Title: GRM1 Metabotropic glutamate receptor 1 in Homo sapiens

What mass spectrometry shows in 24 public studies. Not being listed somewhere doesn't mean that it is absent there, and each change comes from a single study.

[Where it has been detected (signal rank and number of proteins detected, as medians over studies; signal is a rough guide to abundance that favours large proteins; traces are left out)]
• cerebellum [#1300 of 3700 (4 studies, 650 to 1600)]
• olfactory bulb [#1700 of 3300 (1 study)]
• primary hepatocytes [#2200 of 5400 (2 studies, 1800 to 2700)]
• Purkinje cells [#2000 of 3400 (1 study)]
• temporal cortex [#2500 of 4800 (2 studies, 2300 to 2600)]
• prefrontal cortex [#3300 of 8500 (1 study)]
• entorhinal cortex [#2800 of 4800 (1 study)]
• cerebral cortex [#3100 of 5500 (2 studies, 2600 to 3600)]
• dentate gyrus [#3000 of 4900 (1 study)]
• H441 cells [#3900 of 7600 (1 study)]
• iPSC-derived cardiomyocytes [#3700 of 6000 (1 study)]
• hippocampus [#3300 of 4800 (1 study)]
• white matter [#4000 of 6900 (1 study)]
• BLM cells [#4400 of 7700 (1 study)]
• Jurkat cells [#4300 of 7500 (1 study)]
• SK-MEL-2 cells [#4800 of 8000 (1 study)]
• hippocampal graft (Homo sapiens with Mus musculus) [#4700 of 7600 (1 study)]
• medulloblastoma [#5400 of 8200 (1 study)]
• medulloblastoma tumor [#5400 of 8300 (1 study)]
• LPS141 cells [#5600 of 8200 (1 study)]

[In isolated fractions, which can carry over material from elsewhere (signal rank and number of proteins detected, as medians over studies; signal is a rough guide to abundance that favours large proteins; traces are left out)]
• angular gyrus, sarkosyl-insoluble fraction [#780 of 7500 (1 study)]

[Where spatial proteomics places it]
• nucleus (UniProt gives cell membrane and postsynaptic cell membrane) [NCI-H2009 cells, NCI-H727 cells]

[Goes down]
• JNJ-64619178 plus indisulam (96 h) vs DMSO [human PSN1 pancreatic cancer cells]: 1.6x (n=8)

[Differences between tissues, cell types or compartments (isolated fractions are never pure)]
• density fraction 4 (endo-lysosomal-enriched EVs) vs fraction 1 (plasma membrane-enriched EVs) [extracellular vesicles isolated by density gradient from postmortem brain tissue of individuals with Alzheimer's disease]: 1.9x lower (n=8)
• density fraction 8 vs fraction 1 [extracellular vesicles isolated by density gradient from postmortem brain tissue of individuals with Alzheimer's disease]: 3.6x lower (n=5)